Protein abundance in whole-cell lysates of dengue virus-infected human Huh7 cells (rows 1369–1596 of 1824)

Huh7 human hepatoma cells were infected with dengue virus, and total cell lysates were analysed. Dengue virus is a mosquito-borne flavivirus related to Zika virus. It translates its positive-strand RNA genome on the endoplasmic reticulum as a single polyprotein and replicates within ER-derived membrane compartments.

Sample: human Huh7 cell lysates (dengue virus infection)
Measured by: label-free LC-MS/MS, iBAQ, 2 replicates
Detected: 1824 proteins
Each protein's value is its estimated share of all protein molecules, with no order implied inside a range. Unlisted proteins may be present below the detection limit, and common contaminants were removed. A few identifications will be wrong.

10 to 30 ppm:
symbol,accession,description
ABCB1,P08183,ATP-dependent translocase ABCB1
ADSL,P30566,Adenylosuccinate lyase
AHR,P35869,Aryl hydrocarbon receptor
AK6,Q9Y3D8,Adenylate kinase isoenzyme 6
AKR1B1,P15121,Aldo-keto reductase family 1 member B1
AKR7A2,O43488,Aflatoxin B1 aldehyde reductase member 2
ALDH9A1,P49189,4-trimethylaminobutyraldehyde dehydrogenase
ANXA11,P50995,Annexin A11
AP2A1/AP2A2,O95782,AP-2 complex subunit alpha-1
AP2M1,Q96CW1,AP-2 complex subunit mu
APLP2,Q06481,Amyloid beta precursor like protein 2
ARPC3,O15145,Actin-related protein 2/3 complex subunit 3
ATP6V0A1,Q93050,V-type proton ATPase 116 kDa subunit a 1
ATP6V0D1,P61421,V-type proton ATPase subunit d 1
ATP6V1E1,P36543,V-type proton ATPase subunit E 1
ATXN2L,Q8WWM7,Ataxin-2-like protein
BAG6,P46379,Large proline-rich protein BAG6
BID/ATP5MF,P55957,BH3-interacting domain death agonist
BZW2,Q9Y6E2,eIF5-mimic protein 1
C3orf22/MRPL50,Q8N5N4,Uncharacterized protein C3orf22
CA2,P00918,Carbonic anhydrase 2
CAAP1,Q9H8G2,Caspase activity and apoptosis inhibitor 1
CAPN1,P07384,Calpain-1 catalytic subunit
CD2BP2,O95400,CD2 antigen cytoplasmic tail-binding protein 2
CDC25C/PPIF,P30307,M-phase inducer phosphatase 3
CEMIP2,Q9UHN6,Cell surface hyaluronidase CEMIP2
CFAP20,Q9Y6A4,Cilia- and flagella-associated protein 20
CHERP,Q8IWX8,Calcium homeostasis endoplasmic reticulum protein
CLIC4,Q9Y696,Chloride intracellular channel protein 4
CNDP2,Q96KP4,Cytosolic non-specific dipeptidase
CNFN,Q9BYD5,Cornifelin
COL18A1,P39060,Collagen alpha-1(XVIII) chain
COL5A2,P05997,Collagen alpha-2(V) chain
COLGALT1,Q8NBJ5,Procollagen galactosyltransferase 1
CPD,O75976,Carboxypeptidase D
CRB1,P82279,Protein crumbs homolog 1
CRKL,P46109,Crk-like protein
CRTAP,O75718,Cartilage-associated protein
CTCF,P49711,Transcriptional repressor CTCF
DAP3/DAP,P51398,Small ribosomal subunit protein mS29
DDRGK1,Q96HY6,DDRGK domain-containing protein 1
DDX46,Q7L014,Probable ATP-dependent RNA helicase DDX46
DNAJC9,Q8WXX5,DnaJ homolog subfamily C member 9
DNM1L,O00429,Dynamin-1-like protein
DYNC2I2/DNAJA3,Q96EX3,Cytoplasmic dynein 2 intermediate chain 2
EHD1,Q9H4M9,EH domain-containing protein 1
EIF2B5,Q13144,Translation initiation factor eIF2B subunit epsilon
EIF2S2,P20042,Eukaryotic translation initiation factor 2 subunit 2
EIF4E/EIF4E1B,P06730,Eukaryotic translation initiation factor 4E
EIF4G2,P78344,Eukaryotic translation initiation factor 4 gamma 2
EMD,P50402,Emerin
EML4,Q9HC35,Echinoderm microtubule-associated protein-like 4
EPHX2,P34913,Bifunctional epoxide hydrolase 2
ERBB3,P21860,Receptor tyrosine-protein kinase erbB-3
EXOSC8,Q96B26,Exosome complex component RRP43
FLOT2,Q14254,Flotillin-2
FST,P19883,Follistatin
FXR2,P51116,RNA-binding protein FXR2
GCN1,Q92616,Stalled ribosome sensor GCN1
GEMIN2,O14893,Gem-associated protein 2
GID8,Q9NWU2,Glucose-induced degradation protein 8 homolog
GNL3,Q9BVP2,Guanine nucleotide-binding protein-like 3
GNPAT,O15228,Dihydroxyacetone phosphate acyltransferase
GOLPH3,Q9H4A6,Golgi phosphoprotein 3
GPATCH4,Q5T3I0,G patch domain-containing protein 4
GPS1,Q13098,COP9 signalosome complex subunit 1
GSS,P48637,Glutathione synthetase
GSTM1/GSTM4,P09488,Glutathione S-transferase Mu 1
GTPBP4,Q9BZE4,GTP-binding protein 4
GUSB/PFKM,P08236,Beta-glucuronidase
H1-1,Q02539,Histone H1.1
HAX1,O00165,HCLS1-associated protein X-1
HCCS,P53701,Holocytochrome c-type synthase
HSPA2,P54652,Heat shock-related 70 kDa protein 2
IGF2BP2,Q9Y6M1,Insulin-like growth factor 2 mRNA-binding protein 2
IGF2R,P11717,Cation-independent mannose-6-phosphate receptor
IKZF1,Q13422,DNA-binding protein Ikaros
KDELR2,P33947,ER lumen protein-retaining receptor 2
KDM2A,Q9Y2K7,Lysine-specific demethylase 2A
KIF5B,P33176,Kinesin-1 heavy chain
KISS1,Q15726,Metastasis-suppressor KiSS-1
KLHL9/LARS1,Q9P2J3,Kelch-like protein 9
LAMTOR2,Q9Y2Q5,Ragulator complex protein LAMTOR2
LONP2/BPHL,Q86WA8,"Lon protease homolog 2, peroxisomal"
LPA/PDHA1,P08519,Apolipoprotein(a)
LPP,Q93052,Lipoma-preferred partner
LRRC1,Q9BTT6,Leucine-rich repeat-containing protein 1
LRRC47,Q8N1G4,Leucine-rich repeat-containing protein 47
MAN2A1,Q16706,Alpha-mannosidase 2
METAP2,P50579,Methionine aminopeptidase 2
MPST,P25325,3-mercaptopyruvate sulfurtransferase
MTA2,O94776,Metastasis-associated protein MTA2
MTAP,Q13126,S-methyl-5'-thioadenosine phosphorylase
MVB12A,Q96EY5,Multivesicular body subunit 12A
MVD,P53602,Diphosphomevalonate decarboxylase
MYH14,Q7Z406,Myosin-14
MYO1C,O00159,Unconventional myosin-Ic
NAMPT,P43490,Nicotinamide phosphoribosyltransferase
NAT10,Q9H0A0,RNA cytidine acetyltransferase
NCLN,Q969V3,BOS complex subunit NCLN
NDRG2,Q9UN36,Protein NDRG2
NDRG4,Q9ULP0,Protein NDRG4
NHP2,Q9NX24,H/ACA ribonucleoprotein complex subunit 2
NID1,P14543,Nidogen-1
NIT2,Q9NQR4,Omega-amidase NIT2
NMNAT1,Q9HAN9,Nicotinamide/nicotinic acid mononucleotide adenylyltransferase 1
NOL6,Q9H6R4,Nucleolar protein 6
NPEPPS,P55786,Puromycin-sensitive aminopeptidase
NSUN2,Q08J23,RNA cytosine C(5)-methyltransferase NSUN2
NUP107,P57740,Nuclear pore complex protein Nup107
NUP214,P35658,Nuclear pore complex protein Nup214
NUP88,Q99567,Nuclear pore complex protein Nup88
OGDH/RHD,Q02218,2-oxoglutarate dehydrogenase complex component E1
OS9,Q13438,Protein OS-9
PAPSS2,O95340,Bifunctional 3'-phosphoadenosine 5'-phosphosulfate synthase 2
PBXIP1,Q96AQ6,Pre-B-cell leukemia transcription factor-interacting protein 1
PEPD,P12955,Xaa-Pro dipeptidase
PFDN5,Q99471,Prefoldin subunit 5
PGM2,Q96G03,Phosphopentomutase
PICALM,Q13492,Phosphatidylinositol-binding clathrin assembly protein
PIGS,Q96S52,GPI-anchor transamidase component PIGS
PIP4K2C,Q8TBX8,Phosphatidylinositol 5-phosphate 4-kinase type-2 gamma
PKHD1,P08F94,Fibrocystin
PKP2,Q99959,Plakophilin-2
PLBD1,Q6P4A8,Phospholipase B-like 1
PLPBP,O94903,Pyridoxal phosphate homeostasis protein
PNN,Q9H307,Pinin
PPP1R12A,O14974,Protein phosphatase 1 regulatory subunit 12A
PPP1R7,Q15435,Protein phosphatase 1 regulatory subunit 7
PPP3CA,Q08209,Protein phosphatase 3 catalytic subunit alpha
PRPF6,O94906,Pre-mRNA-processing factor 6
PSMD6,Q15008,26S proteasome non-ATPase regulatory subunit 6
PTBP3,O95758,Polypyrimidine tract-binding protein 3
PTPRF,P10586,Receptor-type tyrosine-protein phosphatase F
PWP1,Q13610,Periodic tryptophan protein 1 homolog
PYM1,Q9BRP8,Partner of Y14 and mago
RAB3B,P20337,Ras-related protein Rab-3B
RBM10,P98175,RNA-binding protein 10
RBM28,Q9NW13,RNA-binding protein 28
RFC2,P35250,Replication factor C subunit 2
RRP1B,Q14684,Ribosomal RNA processing protein 1 homolog B
RRP9,O43818,U3 small nucleolar RNA-interacting protein 2
SDCBP,O00560,Syntenin-1
SEC23IP,Q9Y6Y8,SEC23-interacting protein
SEC63,Q9UGP8,Translocation protein SEC63 homolog
SEL1L,Q9UBV2,Protein sel-1 homolog 1
SEPTIN9,Q9UHD8,Septin-9
SH3GL1/SH3GL2,Q99961,Endophilin-A2
SLC35B2,Q8TB61,Adenosine 3'-phospho 5'-phosphosulfate transporter 1
SLC4A7,Q9Y6M7,Sodium bicarbonate cotransporter 3
SLC7A1,P30825,High affinity cationic amino acid transporter 1
SMAP,O00193,Small acidic protein
SMARCA5,O60264,SWI/SNF-related matrix-associated actin-dependent regulator of chromatin subfamily A member 5
SMARCC2,Q8TAQ2,SWI/SNF complex subunit SMARCC2
SMARCE1,Q969G3,SWI/SNF-related matrix-associated actin-dependent regulator of chromatin subfamily E member 1
SMPD4,Q9NXE4,Sphingomyelin phosphodiesterase 4
SRI,P30626,Sorcin
SRP68,Q9UHB9,Signal recognition particle subunit SRP68
SRRM1,Q8IYB3,Serine/arginine repetitive matrix protein 1
STXBP1,P61764,Syntaxin-binding protein 1
SUCLG2,Q96I99,"Succinate--CoA ligase [GDP-forming] subunit beta, mitochondrial"
SYMPK,Q92797,Symplekin
TACC1/TACC2,O75410,Transforming acidic coiled-coil-containing protein 1
TBCB,Q99426,Tubulin-folding cofactor B
TBCE,Q15813,Tubulin-specific chaperone E
TBL2,Q9Y4P3,Transducin beta-like protein 2
TCERG1,O14776,Transcription elongation regulator 1
TMED4,Q7Z7H5,Transmembrane emp24 domain-containing protein 4
TMEM120A/NAA15,Q9BXJ8,Transmembrane protein 120A
TMEM126A,Q9H061,Transmembrane protein 126A
TMEM255A/PITRM1,Q5JRV8,Transmembrane protein 255A
TNFRSF21,O75509,Tumor necrosis factor receptor superfamily member 21
TRMT61A,Q96FX7,tRNA (adenine(58)-N(1))-methyltransferase catalytic subunit TRMT61A
TTLL12,Q14166,Tubulin--tyrosine ligase-like protein 12
USP39,Q53GS9,Ubiquitin carboxyl-terminal hydrolase 39
VCAN,P13611,Versican core protein
WDR12,Q9GZL7,Ribosome biogenesis protein WDR12
WDR74,Q6RFH5,WD repeat-containing protein 74
WNT8B,Q93098,Protein Wnt-8b
XPO7,Q9UIA9,Exportin-7

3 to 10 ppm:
gene_name,accession,name
ADSS2,P30520,Adenylosuccinate synthetase isozyme 2
ANKHD1,Q8IWZ3,Ankyrin repeat and KH domain-containing protein 1
AP2B1,P63010,AP-2 complex subunit beta
APP,P05067,Amyloid-beta precursor protein
ARHGAP1,Q07960,Rho GTPase-activating protein 1
ARMT1,Q9H993,Damage-control phosphatase ARMT1
BAZ1A,Q9NRL2,Bromodomain adjacent to zinc finger domain protein 1A
C11orf98,E9PRG8,Uncharacterized protein C11orf98
CA9,Q16790,Carbonic anhydrase 9
CDC5L,Q99459,Cell division cycle 5-like protein
CLPTM1L,Q96KA5,Lipid scramblase CLPTM1L
CSDE1,O75534,Cold shock domain-containing protein E1
DDX24,Q9GZR7,ATP-dependent RNA helicase DDX24
DDX47,Q9H0S4,Probable ATP-dependent RNA helicase DDX47
DHX30,Q7L2E3,ATP-dependent RNA helicase DHX30
DSP,P15924,Desmoplakin
EDC3,Q96F86,Enhancer of mRNA-decapping protein 3
EGR2,P11161,E3 SUMO-protein ligase EGR2
FAM98B,Q52LJ0,Protein FAM98B
FLOT1,O75955,Flotillin-1
FYN/LCK/SRC/…,P06241,Tyrosine-protein kinase Fyn
G6PD,P11413,Glucose-6-phosphate 1-dehydrogenase
GIGYF2,Q6Y7W6,GRB10-interacting GYF protein 2
GNL2,Q13823,Nucleolar GTP-binding protein 2
ITGAM,P11215,Integrin alpha-M
LARP1,Q6PKG0,La-related protein 1
LIMA1,Q9UHB6,LIM domain and actin-binding protein 1
MOV10,Q9HCE1,Helicase MOV-10
MRTO4,Q9UKD2,mRNA turnover protein 4 homolog
NIFK,Q9BYG3,MKI67 FHA domain-interacting nucleolar phosphoprotein
NOP16,Q9Y3C1,Nucleolar protein 16
NUFIP2,Q7Z417,FMR1-interacting protein NUFIP2
NUP54,Q7Z3B4,Nucleoporin p54
PPP6C,O00743,Serine/threonine-protein phosphatase 6 catalytic subunit
PPT2,Q9UMR5,Lysosomal thioesterase PPT2
PROM1,O43490,Prominin-1
RNPEP,Q9H4A4,Aminopeptidase B
SCRIB,Q14160,Protein scribble homolog
SON,P18583,Protein SON
SPOUT1,Q5T280,28S rRNA (uridine-N(3))-methyltransferase
SQLE,Q14534,Squalene monooxygenase
TPP2,P29144,Tripeptidyl-peptidase 2
TRMT10C,Q7L0Y3,tRNA methyltransferase 10 homolog C
UBE2C,O00762,Ubiquitin-conjugating enzyme E2 C
UFL1,O94874,E3 UFM1-protein ligase 1
USP10,Q14694,Ubiquitin carboxyl-terminal hydrolase 10
ZC3H15,Q8WU90,Zinc finger CCCH domain-containing protein 15
ZNF648,Q5T619,Zinc finger protein 648